SRR (PALP domain-containing protein), Gallus gallus

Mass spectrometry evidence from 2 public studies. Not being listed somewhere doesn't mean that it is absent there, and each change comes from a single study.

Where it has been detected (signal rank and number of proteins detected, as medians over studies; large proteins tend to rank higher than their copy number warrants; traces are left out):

- DT40 cells  rank 3300 of 6100 (1 study)

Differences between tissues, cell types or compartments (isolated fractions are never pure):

- migrasomes (collagen) vs cell body — Gallus gallus embryo cells — 1.5x lower (n=3)
- migrasomes (trypsin) vs cell body — Gallus gallus embryo cells — 1.5x lower (n=2)